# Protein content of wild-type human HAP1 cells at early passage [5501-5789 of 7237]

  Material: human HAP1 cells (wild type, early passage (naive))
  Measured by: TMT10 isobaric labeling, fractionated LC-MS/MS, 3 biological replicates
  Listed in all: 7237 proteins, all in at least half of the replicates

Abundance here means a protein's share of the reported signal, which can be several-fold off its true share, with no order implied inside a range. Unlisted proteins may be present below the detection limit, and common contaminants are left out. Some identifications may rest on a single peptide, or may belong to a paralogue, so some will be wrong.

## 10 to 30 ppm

| Gene | Description |
| --- | --- |
| ACOX3 | Peroxisomal acyl-coenzyme A oxidase 3 |
| ADAM15 | Disintegrin and metalloproteinase domain-containing protein 15 |
| AFAP1 | Actin filament-associated protein 1 |
| AGA | N(4)-(beta-N-acetylglucosaminyl)-L-asparaginase |
| AGO1 | Protein argonaute-1 |
| AGPAT2 | 1-acyl-sn-glycerol-3-phosphate acyltransferase beta |
| AGPAT4 | 1-acyl-sn-glycerol-3-phosphate acyltransferase delta |
| AKAP10 | A-kinase anchor protein 10, mitochondrial |
| ALCAM | CD166 antigen |
| AMOTL1 | Angiomotin-like protein 1 |
| ANTXR1 | Anthrax toxin receptor 1 |
| APBA2 | Amyloid-beta A4 precursor protein-binding family A member 2 |
| ARL6 | ADP-ribosylation factor-like protein 6 |
| ARMC10 | Armadillo repeat-containing protein 10 |
| ASF1B | Histone chaperone ASF1B |
| ATF7 | Cyclic AMP-dependent transcription factor ATF-7 |
| ATN1 | Atrophin-1 |
| ATP13A2 | Polyamine-transporting ATPase 13A2 |
| ATXN7L3 | Ataxin-7-like protein 3 |
| AURKAIP1 | Small ribosomal subunit protein mS38 |
| B2M | Beta-2-microglobulin |
| B3GLCT | Beta-1,3-glucosyltransferase |
| B4GALT3 | Beta-1,4-galactosyltransferase 3 |
| BAHD1 | Bromo adjacent homology domain-containing 1 protein |
| BAK1 | Bcl-2 homologous antagonist/killer |
| BASP1 | Brain acid soluble protein 1 |
| BCKDHB | 2-oxoisovalerate dehydrogenase subunit beta, mitochondrial |
| BCL2L13 | Bcl-2-like protein 13 |
| BET1L | BET1-like protein |
| BLNK | B-cell linker protein |
| BLTP1 | Bridge-like lipid transfer protein family member 1 |
| BRK1 | Protein BRICK1 |
| BRWD1 | Bromodomain and WD repeat-containing protein 1 |
| C1orf122 | Uncharacterized protein C1orf122 |
| C7ORF50 | Cholesin |
| C9orf72 | Guanine nucleotide exchange factor C9orf72 |
| CACNA2D1 | Voltage-dependent calcium channel subunit alpha-2/delta-1 |
| CCDC61 | Centrosomal protein CCDC61 |
| CCNL1 | Cyclin-L1 |
| CCS | Copper chaperone for superoxide dismutase |
| CDC25C | M-phase inducer phosphatase 3 |
| CDIPT | CDP-diacylglycerol--inositol 3-phosphatidyltransferase |
| CENPS | Centromere protein S |
| CEP170B | Centrosomal protein of 170 kDa protein B |
| CHPF | Chondroitin sulfate synthase 2 |
| CHPT1 | Cholinephosphotransferase 1 |
| CLK2 | Dual-specificity protein kinase CLK2 |
| CLU | Clusterin |
| CNBP | Cellular nucleic acid-binding protein |
| CNTLN | Centlein |
| COA7 | Cytochrome c oxidase assembly factor 7 |
| COQ9 | Ubiquinone biosynthesis protein COQ9, mitochondrial |
| CRACR2A | EF-hand calcium-binding domain-containing protein 4B |
| CREB1 | Cyclic AMP-responsive element-binding protein 1 |
| CRLF1 | Cytokine receptor-like factor 1 |
| CYP2U1 | Cytochrome P450 2U1 |
| DAPK3 | Death-associated protein kinase 3 |
| DBF4 | Protein DBF4 homolog A |
| DCAF10 | DDB1- and CUL4-associated factor 10 |
| DCAF16 | DDB1- and CUL4-associated factor 16 |
| DCTN5 | Dynactin subunit 5 |
| DDX58 | Probable ATP-dependent RNA helicase DDX58 |
| DEAF1 | Deformed epidermal autoregulatory factor 1 homolog |
| DFFB | DNA fragmentation factor subunit beta |
| DFNA5 | Non-syndromic hearing impairment protein 5 |
| DHRS3 | Short-chain dehydrogenase/reductase 3 |
| DHRSX | Polyprenol dehydrogenase |
| DOK1 | Docking protein 1 |
| DSCC1 | Sister chromatid cohesion protein DCC1 |
| EPB41L4B | Band 4.1-like protein 4B |
| EPG5 | Ectopic P granules protein 5 homolog |
| EPHB4 | Ephrin type-B receptor 4 |
| ERCC6 | DNA excision repair protein ERCC-6 |
| EVL | Ena/VASP-like protein |
| FAHD1 | Oxaloacetate tautomerase FAHD1, mitochondrial |
| FAM120B | Constitutive coactivator of peroxisome proliferator-activated receptor gamma |
| FAM124A | Protein FAM124A |
| FBXL18 | F-box/LRR-repeat protein 18 |
| FBXO30 | F-box only protein 30 |
| FCSK | L-fucose kinase |
| FGFR2 | Fibroblast growth factor receptor |
| FHIP1B | FHF complex subunit HOOK-interacting protein 1B |
| FPGS | Folylpolyglutamate synthase, mitochondrial |
| FRMD8 | FERM domain-containing protein 8 |
| GARS | Glycine--tRNA ligase |
| GCAT | 2-amino-3-ketobutyrate coenzyme A ligase, mitochondrial |
| GEN1 | Flap endonuclease GEN homolog 1 |
| GGPS1 | Geranylgeranyl pyrophosphate synthase |
| GKAP1 | G kinase-anchoring protein 1 |
| GMIP | GEM-interacting protein |
| GNB2 | Guanine nucleotide-binding protein G(I)/G(S)/G(T) subunit beta-2 |
| GPC1 | Glypican-1 |
| GPN3 | GPN-loop GTPase 3 |
| H3-3B | Histone H3 |
| HDAC7 | Histone deacetylase |
| HIC2 | Hypermethylated in cancer 2 protein |
| HID1 | Protein HID1 |
| HOMER1 | Homer protein homolog 1 |
| HOXA13 | Homeobox protein Hox-A13 |
| IER3IP1 | Immediate early response 3-interacting protein 1 |
| IFT80 | Intraflagellar transport protein 80 homolog |
| ING5 | Inhibitor of growth protein 5 |
| INO80 | DNA helicase INO80 |
| ISG15 | Ubiquitin-like protein ISG15 |
| ISOC2 | Isochorismatase domain-containing protein 2 |
| ITPKB | Inositol-trisphosphate 3-kinase B |
| JAK2 | Tyrosine-protein kinase JAK2 |
| KATNAL1 | Katanin p60 ATPase-containing subunit A-like 1 |
| KAZN | Kazrin |
| KBTBD7 | Kelch repeat and BTB domain-containing protein 7 |
| KHDRBS3 | KH domain-containing, RNA-binding, signal transduction-associated protein 3 |
| KIAA0586 | Protein TALPID3 |
| KIAA0930 | Uncharacterized protein KIAA0930 |
| KIAA1958 | Uncharacterized protein KIAA1958 |
| L3MBTL2 | Lethal(3)malignant brain tumor-like protein 2 |
| L3MBTL3 | Lethal(3)malignant brain tumor-like protein 3 |
| LANCL3 | LanC-like protein 3 |
| LDHAL6A | L-lactate dehydrogenase |
| LIN28B | Protein lin-28 homolog B |
| LIPE | Hormone-sensitive lipase |
| LRP1B | Low-density lipoprotein receptor-related protein 1B |
| MAML1 | Mastermind-like protein 1 |
| MAP3K5 | Mitogen-activated protein kinase kinase kinase 5 |
| MARC1 | Mitochondrial amidoxime-reducing component 1 |
| MCRIP2 | MAPK regulated corepressor interacting protein 2 |
| MCUB | Calcium uniporter regulatory subunit MCUb, mitochondrial |
| MEAK7 | MTOR-associated protein MEAK7 |
| MED25 | Mediator of RNA polymerase II transcription subunit 25 |
| MEX3B | RNA-binding protein MEX3B |
| MGST1 | Microsomal glutathione S-transferase 1 |
| MIER2 | Mesoderm induction early response protein 2 |
| MIF | Macrophage migration inhibitory factor |
| MPHOSPH9 | M-phase phosphoprotein 9 |
| MRGBP | MRG/MORF4L-binding protein |
| MRPL42 | 39S ribosomal protein L42, mitochondrial |
| MRPS18A | Large ribosomal subunit protein mL66 |
| MRS2 | Magnesium transporter MRS2 homolog, mitochondrial |
| MSRA | Mitochondrial peptide methionine sulfoxide reductase |
| MTFMT | Methionyl-tRNA formyltransferase, mitochondrial |
| MTHFR | Methylenetetrahydrofolate reductase (NADPH) |
| MTMR4 | Myotubularin-related protein 4 |
| MYSM1 | Deubiquitinase MYSM1 |
| MZT2B | Mitotic-spindle organizing protein 2B |
| NABP2 | SOSS complex subunit B1 |
| NAT14 | Probable N-acetyltransferase 14 |
| NAV3 | Neuron navigator 3 |
| NCBP2AS2 | Protein NCBP2AS2 |
| NDFIP1 | NEDD4 family-interacting protein 1 |
| NDOR1 | NADPH-dependent diflavin oxidoreductase 1 |
| NDUFAF5 | Arginine-hydroxylase NDUFAF5, mitochondrial |
| NDUFB11 | NADH dehydrogenase [ubiquinone] 1 beta subcomplex subunit 11, mitochondrial |
| NECTIN3 | Nectin-3 |
| NFIB | Nuclear factor 1 |
| NGRN | Neugrin |
| NID1 | Nidogen-1 |
| NIN | Ninein |
| NKAPD1 | Uncharacterized protein NKAPD1 |
| NKIRAS1 | NF-kappa-B inhibitor-interacting Ras-like protein 1 |
| NLRX1 | NLR family member X1 |
| NOL4L | Nucleolar protein 4-like |
| NOMO3 | Nodal modulator 3 |
| NSMAF | Protein FAN |
| NUDT6 | Nucleoside diphosphate-linked moiety X motif 6 |
| NUMBL | Numb-like protein |
| NXT1 | NTF2-related export protein 1 |
| OGDHL | 2-oxoglutarate dehydrogenase-like, mitochondrial |
| OGFOD2 | 2-oxoglutarate and iron-dependent oxygenase domain-containing protein 2 |
| OSTC | Oligosaccharyltransferase complex subunit OSTC |
| OXNAD1 | Oxidoreductase NAD-binding domain-containing protein 1 |
| P3H4 | Endoplasmic reticulum protein SC65 |
| P4HTM | Transmembrane prolyl 4-hydroxylase |
| PAAT | ATPase PAAT |
| PALM | Paralemmin-1 |
| PDCD2 | Programmed cell death protein 2 |
| PDK1 | [Pyruvate dehydrogenase (acetyl-transferring)] kinase isozyme 1, mitochondrial |
| PGAP4 | GPI-N-acetylgalactosamine transferase PGAP4 |
| PHC1 | Polyhomeotic-like protein 1 |
| PLEKHA2 | Pleckstrin homology domain-containing family A member 2 |
| PMM1 | Phosphomannomutase 1 |
| PNMA8A | Paraneoplastic antigen-like protein 8A |
| PPP1R13L | RelA-associated inhibitor |
| PRKAB1 | 5'-AMP-activated protein kinase subunit beta-1 |
| PRKAR1B | cAMP-dependent protein kinase type I-beta regulatory subunit |
| PROSER2 | Proline and serine-rich protein 2 |
| PSAP | Prosaposin |
| PSD3 | PH and SEC7 domain-containing protein 3 |
| PTPRG | Receptor-type tyrosine-protein phosphatase gamma |
| RAB28 | Ras-related protein Rab-28 |
| RAB3D | Ras-related protein Rab-3D |
| RAB3IL1 | Guanine nucleotide exchange factor for Rab-3A |
| RAB43 | Ras-related protein Rab-43 |
| RANBP10 | Ran-binding protein 10 |
| RAP1GAP2 | Rap1 GTPase-activating protein 2 |
| RASA2 | Ras GTPase-activating protein 2 |
| RBM41 | RNA-binding protein 41 |
| RFWD3 | E3 ubiquitin-protein ligase RFWD3 |
| RMND5A | E3 ubiquitin-protein transferase RMND5A |
| RNF31 | E3 ubiquitin-protein ligase RNF31 |
| RNF41 | E3 ubiquitin-protein ligase NRDP1 |
| RPUSD1 | RNA pseudouridylate synthase domain-containing protein 1 |
| RRN3 | RNA polymerase I-specific transcription initiation factor RRN3 |
| SAP30L | Histone deacetylase complex subunit SAP30L |
| SELT | Selenoprotein T |
| SENP7 | Sentrin-specific protease 7 |
| SETD1B | Histone-lysine N-methyltransferase SETD1B |
| SGCE | Epsilon-sarcoglycan |
| SH3D19 | SH3 domain-containing protein 19 |
| SLC12A6 | Solute carrier family 12 member 6 |
| SLC15A4 | Solute carrier family 15 member 4 |
| SLC20A2 | Sodium-dependent phosphate transporter 2 |
| SLC22A18 | Solute carrier family 22 (Organic cation transporter), member 18, isoform CRA_a |
| SLC26A6 | Solute carrier family 26 member 6 |
| SLC30A5 | Zinc transporter 5 |
| SLC33A1 | Acetyl-coenzyme A transporter 1 |
| SLC35A1 | CMP-sialic acid transporter |
| SLC7A2 | Cationic amino acid transporter 2 |
| SLC7A6OS | Probable RNA polymerase II nuclear localization protein SLC7A6OS |
| SMAD5 | Mothers against decapentaplegic homolog 5 |
| SNX11 | Sorting nexin-11 |
| SPRYD7 | SPRY domain-containing protein 7 |
| SRSF12 | Serine/arginine-rich splicing factor 12 |
| STARD4 | StAR-related lipid transfer protein 4 |
| STMN2 | Stathmin |
| STMN3 | Stathmin-3 |
| SUPT4H1 | Transcription elongation factor SPT4 |
| SYN3 | Synapsin-3 |
| TAF1C | TATA box-binding protein-associated factor RNA polymerase I subunit C |
| TAX1BP3 | Tax1-binding protein 3 |
| TBC1D17 | TBC1 domain family member 17 |
| TBC1D22B | TBC1 domain family member 22B |
| TBCEL | Tubulin-specific chaperone cofactor E-like protein |
| TBPL1 | TATA box-binding protein-like 1 |
| TCIRG1 | V-type proton ATPase subunit a |
| TGOLN2 | Trans-Golgi network integral membrane protein 2 |
| THAP4 | Peroxynitrite isomerase THAP4 |
| TICRR | Treslin |
| TMEM131 | Transmembrane protein 131 |
| TMEM135 | Transmembrane protein 135 |
| TMEM167A | Protein kish-A |
| TMEM223 | Transmembrane protein 223 |
| TNFRSF10A | Tumor necrosis factor receptor superfamily member 10A |
| TNKS | Tankyrase-1 |
| TRAF6 | TNF receptor-associated factor 6 |
| TRAF7 | E3 ubiquitin-protein ligase TRAF7 |
| TRAFD1 | TRAF-type zinc finger domain-containing protein 1 |
| TRIM56 | E3 ubiquitin-protein ligase TRIM56 |
| TRMT2A | tRNA (uracil-5-)-methyltransferase homolog A |
| TRMT2B | tRNA (uracil-5-)-methyltransferase homolog B |
| TRPM4 | Transient receptor potential cation channel subfamily M member 4 |
| TSC22D4 | TSC22 domain family protein 4 |
| TSPO | Putative peripheral benzodiazepine receptor-related protein |
| TSR3 | 18S rRNA aminocarboxypropyltransferase |
| TTC1 | Tetratricopeptide repeat protein 1 |
| TUBA1C | Tubulin alpha-1C chain |
| TWNK | Twinkle mtDNA helicase |
| TXNDC12 | Thioredoxin domain-containing protein 12 |
| TXNDC17 | Thioredoxin domain-containing protein 17 |
| TXNRD3 | Thioredoxin reductase 3 |
| UBE2B | Ubiquitin-conjugating enzyme E2 B |
| UBE2G1 | Ubiquitin-conjugating enzyme E2 G1 |
| UBE3D | E3 ubiquitin-protein ligase E3D |
| UBN2 | Ubinuclein-2 |
| ULBP3 | UL16-binding protein 3 |
| UNC13C | Protein unc-13 homolog C |
| VEZF1 | Vascular endothelial zinc finger 1 |
| VHL | von Hippel-Lindau disease tumor suppressor |
| VMA12 | Vacuolar ATPase assembly protein VMA12 |
| WDR45 | WD repeat domain phosphoinositide-interacting protein 4 |
| WDR62 | WD repeat-containing protein 62 |
| WRAP53 | Telomerase Cajal body protein 1 |
| WRB | Tail-anchored protein insertion receptor WRB |
| WWP1 | NEDD4-like E3 ubiquitin-protein ligase WWP1 |
| YBEY | Endoribonuclease YbeY |
| ZBTB24 | Zinc finger and BTB domain-containing protein 24 |
| ZC3H6 | Zinc finger CCCH domain-containing protein 6 |
| ZEB2 | Zinc finger E-box binding homeobox 2 |
| ZFYVE9 | Zinc finger FYVE domain-containing protein 9 |
| ZMYND11 | Zinc finger MYND domain-containing protein 11 |
| ZNF184 | Zinc finger protein 184 |
| ZNF507 | ZNF507 protein |
| ZNF593 | Zinc finger protein 593 |
| ZNF618 | Zinc finger protein 618 |
| ZNF646 | Zinc finger protein 646 |
| ZNF724 | Zinc finger protein 724 |
| ZNF765 | Zinc finger protein 765 |
| ZNF771 | Zinc finger protein 771 |
| ZNF8 | Zinc finger protein 8 |
| ZNF845 | Zinc finger protein 845 |
| ZRSR2 | U2 small nuclear ribonucleoprotein auxiliary factor 35 kDa subunit-related protein 2 |